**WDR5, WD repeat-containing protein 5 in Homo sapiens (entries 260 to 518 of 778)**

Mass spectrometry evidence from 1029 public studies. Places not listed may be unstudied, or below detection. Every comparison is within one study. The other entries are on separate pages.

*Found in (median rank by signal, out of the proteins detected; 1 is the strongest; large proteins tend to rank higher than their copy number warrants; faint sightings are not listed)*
- LM3 cells: rank 1800 of 5300 (1 study)
- SKOV3-IP1 cells: rank 2000 of 6300 (1 study)
- SW1990 cells: rank 2100 of 7000 (1 study)
- HSC-6 cells: rank 1400 of 3200 (1 study)
- pericytes: rank 2000 of 6500 (1 study)
- KG-1a cells: rank 1900 of 6000 (1 study)
- skeletal muscle: rank 1800 of 5100 (1 study)
- MOLM-13 cells: rank 1900 of 5800 (3 studies, 1100 to 2300)
- MDA-MB-468 cells: rank 1900 of 5600 (5 studies, 1800 to 2700)
- NB1 cells: rank 2300 of 8300 (2 studies)
- SKM-1 cells: rank 2000 of 6000 (1 study)
- CD4+ CAR-T cells: rank 1800 of 5100 (1 study)
- A549-ACE2 cells (Homo sapiens with Severe acute respiratory syndrome-related coronavirus): rank 1900 of 5700 (1 study)
- glioblastoma cells: rank 2200 of 7200 (3 studies, 1300 to 3900)
- A549-ACE2 cells (Homo sapiens with Severe acute respiratory syndrome coronavirus 2): rank 1900 of 5700 (3 studies, 1800 to 2500)
- HMEC-1 cells: rank 1500 of 3300 (1 study)
- Caki-1 cells: rank 1500 of 3400 (1 study)
- A549-ACE2 cells: rank 1900 of 5700 (3 studies, 1900 to 2600)
- SW480 and SW620 cells: rank 1600 of 3700 (1 study)
- H1299 cells: rank 2200 of 7300 (3 studies, 1700 to 4000)
- imBMEP-A cells: rank 1500 of 3500 (1 study)
- 293T cells: rank 1900 of 5400 (2 studies, 1800 to 2000)
- U2OS cells: rank 1900 of 5200 (18 studies, middle half 1500 to 2200)
- T24 cells: rank 2000 of 5700 (3 studies, 1600 to 2300)
- Huh7 cells (Homo sapiens with Dengue virus): rank 1100 of 1800 (1 study)
- DLD-1 cells: rank 1600 of 3800 (9 studies, middle half 1300 to 2000)
- dentate gyrus: rank 1800 of 4900 (1 study)
- differentiated neural progenitor cells: rank 2000 of 5900 (1 study)
- glioma stem cells: rank 2200 of 7000 (3 studies, 1900 to 2900)
- H4 neuroglioma cells: rank 1500 of 3500 (1 study)
- cultured cancer cells: rank 2400 of 8300 (1 study)
- MUTZ-3 cells: rank 1700 of 4200 (1 study)
- C3A cells: rank 1500 of 3400 (1 study)
- SK-MEL-2 cells: rank 2100 of 6600 (1 study)
- HFE cells: rank 1100 of 1700 (1 study)
- SCaBER cells: rank 1900 of 5400 (1 study)
- iPS cells: rank 1700 of 4300 (3 studies, 1500 to 2200)
- 22Rv1 cells: rank 1900 of 5200 (7 studies, 1100 to 2700)
- SUP-T1 cells: rank 1500 of 3100 (1 study)
- OKF6/TERT1 cells: rank 1700 of 4100 (1 study)
- blood neutrophils: rank 1600 of 3800 (7 studies, 990 to 2600)
- Huh7 cells (Homo sapiens with Zika virus): rank 1100 of 1800 (1 study)
- ML-2 cells: rank 2000 of 5800 (1 study)
- UPMM3 cells: rank 1500 of 3200 (1 study)
- MO3.13 cells: rank 1200 of 2000 (3 studies, 1100 to 1600)
- U251 cells: rank 2000 of 5400 (3 studies, 1600 to 2200)
- KG-1 cells: rank 2100 of 6000 (1 study)
- EA.hy926 cells: rank 2400 of 7900 (2 studies)
- LNCaP cells: rank 2100 of 6000 (7 studies, 1600 to 3000)
- SK-OV-3 cells: rank 1800 of 4400 (4 studies, 1500 to 3100)
- Calu-3 cells (Homo sapiens with Severe acute respiratory syndrome coronavirus 2): rank 2300 of 7400 (4 studies, 1700 to 2500)
- ovarian tumor: rank 2300 of 7300 (3 studies, 1900 to 2400)
- A2780 cells: rank 2100 of 6100 (4 studies, 1500 to 2500)
- cultured adipocytes: rank 2100 of 6000 (1 study)
- iPSC-derived microglia: rank 2200 of 6700 (2 studies, 2100 to 2200)
- activated CD4+ T cells: rank 1600 of 3400 (1 study)
- UPMD2 cells: rank 1500 of 3200 (1 study)
- Huh7 cells (Homo sapiens with Poliovirus): rank 1100 of 1800 (1 study)
- jejunal enteroids: rank 2200 of 6700 (1 study)
- SK-MEL-239 cells: rank 1800 of 4700 (1 study)
- A549 cells (Homo sapiens with Influenza A virus): rank 2300 of 7100 (4 studies, 1900 to 2700)
- Caki-2 cells: rank 1500 of 3300 (1 study)
- cortical organoids: rank 1900 of 4900 (4 studies, 1500 to 2100)
- RPTEC/TERT1 cells: rank 1700 of 4000 (1 study)
- OCI-Ly1 cells: rank 2400 of 7900 (1 study)
- BT-549 cells: rank 2300 of 7000 (3 studies, 2100 to 2600)
- MM6 cells: rank 2100 of 5900 (1 study)
- PLB-985 cells: rank 2100 of 5900 (1 study)
- Huh7 xenograft tumor (Homo sapiens with Mus musculus): rank 1800 of 4400 (1 study)
- SK-MEL-28 cells: rank 2300 of 7000 (2 studies, 2000 to 2500)
- OCI-AML5 cells: rank 2100 of 5900 (1 study)
- HEK293T cells (Homo sapiens with Severe acute respiratory syndrome coronavirus 2): rank 2000 of 5200 (1 study)
- NUGC cells: rank 1300 of 2200 (1 study)
- WM-266-4 cells: rank 1300 of 2500 (1 study)
- pancreatic duct-like organoids: rank 2000 of 5200 (2 studies, 1600 to 2300)
- JHOC-5 cells: rank 2300 of 6900 (2 studies, 1600 to 2900)
- bone marrow leukemic blasts: rank 1300 of 2200 (1 study)
- Mono-Mac-6 cells: rank 2100 of 6000 (1 study)
- A549 cells: rank 2200 of 6500 (24 studies, middle half 2000 to 2500)
- MDA-MB-231 cells: rank 1800 of 4500 (33 studies, middle half 1600 to 2200)
- iPSC-derived cortical neurons: rank 2000 of 5500 (2 studies, 1700 to 2400)
- cholangiocytes: rank 2400 of 7500 (1 study)
- OCI-AML3 cells: rank 1800 of 4300 (3 studies, 1000 to 2100)
- podocytes: rank 1500 of 2900 (1 study)
- PNT1A cells: rank 2000 of 5300 (1 study)
- iPSC-derived cardiomyocyte differentiation culture: rank 1800 of 4400 (1 study)
- A1847 cells: rank 1800 of 4400 (1 study)
- HFFF2 cells (Homo sapiens with Human betaherpesvirus 5): rank 2300 of 6800 (1 study)
- RS4;11 cells: rank 2100 of 5800 (1 study)
- HGEK-16 gingival keratinocytes (Homo sapiens with Aggregatibacter aphrophilus): rank 1600 of 3300 (1 study)
- LNCaP-abl cells: rank 1200 of 1900 (1 study)
- HUVEC: rank 2400 of 7500 (4 studies, 2100 to 2800)
- iPSC-derived endothelial cells: rank 2300 of 6700 (1 study)
- embryoid bodies: rank 2400 of 7200 (1 study)
- pericytes (Homo sapiens with Human immunodeficiency virus 1 with Severe acute respiratory syndrome coronavirus 2): rank 2200 of 6500 (1 study)
- OVCAR-8 cells: rank 2200 of 6000 (1 study)
- iPSC-derived midbrain dopaminergic neurons: rank 2300 of 6800 (2 studies, 1500 to 3100)
- MM.1S cells: rank 2100 of 5600 (8 studies, middle half 1800 to 2300)
- teratoma: rank 1600 of 3400 (1 study)
- LN-18 cells: rank 1300 of 2300 (1 study)
- chronic lymphocytic leukemia cells: rank 1700 of 3800 (3 studies, 1100 to 1700)
- PC-3 cells: rank 2200 of 6400 (9 studies, middle half 2000 to 3300)
- pluripotent stem cell-derived neurons: rank 1800 of 4100 (1 study)
- cultured breast cell line: rank 2300 of 6900 (1 study)
- THP-1 macrophages: rank 2000 of 5200 (6 studies, 1300 to 2200)
- CD8+ CAR-T cells: rank 2200 of 6400 (1 study)
- TT cells: rank 2500 of 8100 (1 study)
- neutrophils: rank 1800 of 3900 (2 studies, 1100 to 2500)
- testis: rank 2100 of 5700 (1 study)
- ovarian clear cell carcinoma cells: rank 2200 of 6100 (1 study)
- HGEK-16 gingival keratinocytes (Homo sapiens with Aggregatibacter aphrophilus with Aggregatibacter actinomycetemcomitans): rank 1600 of 3300 (1 study)
- umbilical cord blood: rank 1300 of 2200 (1 study)
- glioblastoma stem cells: rank 1700 of 3400 (1 study)
- brain organoids (Homo sapiens with Oropouche virus): rank 2100 of 5200 (1 study)
- bone marrow mesenchymal stem cells: rank 2400 of 7100 (1 study)
- pericytes (Homo sapiens with Severe acute respiratory syndrome coronavirus 2): rank 2300 of 6500 (1 study)
- iPSC-derived retinal pigment epithelium: rank 2500 of 7600 (1 study)
- MelJuSo cells: rank 2000 of 5000 (2 studies)
- HFFF-TERT fibroblasts: rank 2400 of 6900 (2 studies, 2200 to 2600)
- SK-N-BE(2)-C cells: rank 2000 of 4700 (1 study)
- keratinocytes: rank 1800 of 4200 (5 studies, 1100 to 2800)
- UPMM2 cells: rank 1600 of 3000 (1 study)
- heart: rank 1500 of 2800 (1 study)
- iPSC-derived cardiomyocytes: rank 2300 of 6400 (4 studies, 600 to 3400)
- HGEK-16 gingival keratinocytes: rank 1600 of 3100 (1 study)
- Kasumi-1 cells: rank 1900 of 4500 (3 studies, 1100 to 2400)
- HGEK-16 gingival keratinocytes (Homo sapiens with Aggregatibacter actinomycetemcomitans): rank 1700 of 3300 (1 study)
- DKFZ-BT66 cells: rank 2200 of 5700 (1 study)
- endothelial cells: rank 1900 of 4300 (1 study)
- U937 cells: rank 2200 of 5800 (5 studies, 1200 to 2300)
- SUM159PT cells: rank 2200 of 5600 (5 studies, 640 to 2300)
- osteoblasts: rank 2400 of 7100 (1 study)
- skin fibroblasts: rank 1900 of 4400 (5 studies, 1700 to 4000)
- microglia: rank 2500 of 7200 (1 study)
- Panc-1 cells: rank 2400 of 6600 (5 studies, 2000 to 4800)
- ARPE-19 cells: rank 2400 of 6600 (2 studies, 2200 to 2500)
- AGS cells: rank 2100 of 5300 (3 studies, 1900 to 2500)
- patient-derived tumoroids: rank 2400 of 6600 (1 study)
- RCC4 cells: rank 2300 of 6300 (1 study)
- A549-hACE2 cells (Homo sapiens with Severe acute respiratory syndrome coronavirus 2): rank 2400 of 6700 (1 study)
- brain endothelial cells: rank 2700 of 8500 (1 study)
- NCI-H2030 cells: rank 2200 of 5600 (2 studies, 1700 to 2800)
- tumor pericytes: rank 2200 of 5600 (1 study)
- A549-hACE2 cells: rank 2400 of 6700 (1 study)
- SIG-M5 cells: rank 2300 of 5800 (1 study)
- aortic endothelial cells: rank 2700 of 8600 (1 study)
- RD cells (Homo sapiens with Enterovirus A71): rank 1500 of 2600 (1 study)
- GP2d cells: rank 2300 of 6200 (1 study)
- DKFZ-BT40 cells: rank 2200 of 5600 (1 study)
- BT-20 cells: rank 2700 of 8100 (1 study)
- liver metastasis: rank 2500 of 7000 (1 study)
- HFFF-TERT fibroblasts (Homo sapiens with Vaccinia virus): rank 2500 of 6900 (2 studies, 2400 to 2600)
- UMRC-2 cells: rank 1500 of 2400 (1 study)
- intermediate monocytes: rank 1900 of 4100 (1 study)
- TEX cells: rank 2500 of 6800 (1 study)
- fibroblasts: rank 2500 of 7000 (4 studies, 2500 to 3100)
- fibroblasts (Homo sapiens with human cytomegalovirus): rank 2400 of 6600 (1 study)
- BT-474 cells: rank 2300 of 5800 (4 studies, 1700 to 2600)
- iPSC-derived myoblasts: rank 2300 of 5700 (1 study)
- WM239A cells: rank 2600 of 7200 (1 study)
- SET-2 cells: rank 2300 of 5900 (1 study)
- BJ-5ta cells: rank 2400 of 6400 (1 study)
- T cells: rank 1900 of 3700 (7 studies, 1100 to 2600)
- NIH:OVCAR-3 cells: rank 2100 of 4900 (1 study)
- U-87 MG cells: rank 2700 of 7900 (2 studies, 2200 to 3200)
- MKN cells: rank 1400 of 2200 (1 study)
- A431/CCKBR cells: rank 1800 of 3500 (1 study)
- CD8+ T cell clones: rank 1600 of 2800 (1 study)
- HFF-1 cells: rank 2200 of 5400 (3 studies, 2000 to 3000)
- JSQ-3 cells: rank 1700 of 3300 (1 study)
- ME-1 cells: rank 2300 of 5800 (1 study)
- RT-112 cells: rank 1600 of 2600 (1 study)
- cardiac endothelial cells: rank 2800 of 8400 (1 study)
- KMS-34 cells: rank 2100 of 4700 (1 study)
- diffuse intrinsic pontine glioma cells: rank 1600 of 2600 (1 study)
- lung endothelial cells: rank 2900 of 8500 (1 study)
- meibomian gland carcinoma cells: rank 1900 of 3800 (1 study)
- K029A cells: rank 2500 of 6600 (1 study)
- RC-K8 cells: rank 2800 of 7800 (1 study)
- H226 cells: rank 1700 of 3100 (1 study)
- liver sinusoidal endothelial cells: rank 2600 of 6800 (1 study)
- hepatocyte-like cells: rank 1800 of 3300 (1 study)
- pancreatic tumor: rank 2900 of 8200 (2 studies, 2800 to 2900)
- Hep3B2.1-7 cells: rank 2600 of 6600 (1 study)
- LNCaP AI cells: rank 2600 of 6700 (1 study)
- HEL92.1.7 cells: rank 2400 of 5800 (1 study)
- endothelial colony forming cells: rank 2900 of 8300 (1 study)
- H1944 cells: rank 1600 of 2700 (1 study)
- induced neurons: rank 2400 of 5900 (5 studies, 1600 to 3900)
- kidney cortex: rank 2500 of 6200 (1 study)
- HPDE cells: rank 1600 of 2500 (1 study)
- IMR-90 cells: rank 2800 of 7500 (1 study)
- NB4 cells: rank 2200 of 4900 (2 studies, 2200 to 2300)
- iPSC-derived podocytes: rank 1900 of 3400 (1 study)
- bone marrow plasma cells: rank 2300 of 4900 (2 studies, 2100 to 2400)
- MDA-MB-231-LM2 cells: rank 2400 of 5600 (1 study)
- olfactory neuroepithelial cells: rank 1700 of 2900 (1 study)
- NCI-H838 cells: rank 1800 of 3100 (1 study)
- monocyte-derived dendritic cells: rank 1500 of 2100 (1 study)
- placental villi (Homo sapiens with Zika virus): rank 1800 of 3200 (1 study)
- SUIT-2 cells: rank 1600 of 2500 (1 study)
- LN-229 cells: rank 1700 of 2900 (1 study)
- coronary artery endothelial cells: rank 2200 of 4700 (3 studies, 1300 to 2600)
- 3D bone model: rank 1900 of 3300 (1 study)
- colorectal tumor: rank 2500 of 6100 (3 studies, 1600 to 3300)
- esophagus: rank 2100 of 4100 (2 studies, 1200 to 3000)
- HCCLM3 cells: rank 2500 of 5800 (1 study)
- granulosa cells: rank 2300 of 5200 (2 studies, 1800 to 2800)
- LS174T cells: rank 2200 of 4700 (2 studies, 1300 to 3200)
- SNU-423 cells: rank 2700 of 6600 (1 study)
- breast cell lines: rank 1600 of 2300 (1 study)
- MRC-5 cells: rank 2200 of 4700 (2 studies, 1300 to 3200)
- mesenchymal stem cells: rank 2700 of 6900 (2 studies, 1500 to 3900)
- liver endothelial cells: rank 3000 of 8400 (1 study)
- kidney endothelial cells: rank 3000 of 8500 (1 study)
- colorectal cancer organoids: rank 2600 of 6300 (2 studies, 2200 to 3000)
- PL-21 cells: rank 2500 of 5700 (1 study)
- AsPC-1 cells: rank 2400 of 5300 (2 studies, 1300 to 3500)
- HCC1937 cells: rank 2100 of 4100 (1 study)
- monocytes: rank 1800 of 2800 (3 studies, 1600 to 2300)
- DU145 cells: rank 2600 of 6200 (2 studies, 1700 to 3500)
- NCH82 cells: rank 1700 of 2600 (1 study)
- HCT-15 cells: rank 2500 of 5900 (2 studies, 1500 to 3600)
- monocyte-derived macrophages: rank 2500 of 5700 (4 studies, 2000 to 2800)
- HBEC3-KT cells: rank 2300 of 4600 (1 study)
- glioblastoma primary cells: rank 1900 of 3200 (1 study)
- astrocytes (Homo sapiens with Human immunodeficiency virus 1 with Severe acute respiratory syndrome coronavirus 2): rank 2500 of 5600 (1 study)
- Ishikawa cells: rank 2500 of 5400 (2 studies, 2300 to 2700)
- breast: rank 2700 of 6600 (2 studies, 1800 to 3600)
- hTERT RPE-1 cells: rank 2800 of 7100 (3 studies, 2400 to 3100)
- Hs 578T cells: rank 2600 of 5800 (1 study)
- SK-N-SH cells (Homo sapiens with Severe acute respiratory syndrome coronavirus 2): rank 2300 of 4600 (1 study)
- HepAD38 cells: rank 2200 of 4400 (1 study)
- placental villi: rank 1900 of 3200 (1 study)
- bronchial epithelial cells: rank 2000 of 3600 (2 studies, 1100 to 2900)
- KM12 cells: rank 2500 of 5500 (2 studies, 1900 to 3100)
- OE19 cells: rank 1900 of 3200 (1 study)
- HFFF2 cells: rank 2800 of 6700 (1 study)
- midbrain organoids: rank 2200 of 4400 (2 studies, 1100 to 3400)
- trophoblast stem cells: rank 2500 of 5200 (2 studies, 2200 to 2700)
- SD-1 cells: rank 2600 of 5700 (1 study)
- lung: rank 2900 of 7300 (4 studies, 2000 to 3600)
- articular chondrocytes: rank 2900 of 7200 (1 study)
- A549 cells (Homo sapiens with Human adenovirus C serotype 5): rank 2600 of 5600 (1 study)
- neuroepithelial stem cells: rank 2000 of 3200 (1 study)
- hepatic progenitor cells: rank 2000 of 3400 (1 study)
- HFFF-TERT fibroblasts (Homo sapiens with Human betaherpesvirus 5): rank 2900 of 7000 (2 studies, 2600 to 3200)
- monocytes (Homo sapiens with Zika virus): rank 1800 of 2800 (1 study)
- IGROV1 cells: rank 2500 of 5200 (1 study)
- HPAC cells: rank 2700 of 6100 (1 study)
- LGG275 astrocytoma cells: rank 2500 of 5300 (1 study)
- OCI cells: rank 1900 of 2900 (1 study)
- SQ20B cells: rank 2000 of 3200 (1 study)
- RPE1 cells: rank 2500 of 5100 (2 studies, 2300 to 2600)
- pancreatic tumor epithelium: rank 2000 of 3200 (1 study)
- ES-2 cells: rank 2400 of 4800 (1 study)
- A549 cells (Homo sapiens with Influenza B virus): rank 2600 of 5300 (1 study)
- cardiac organoids: rank 2500 of 5000 (2 studies, 2100 to 2900)
- jejunal mucosa: rank 2800 of 6400 (1 study)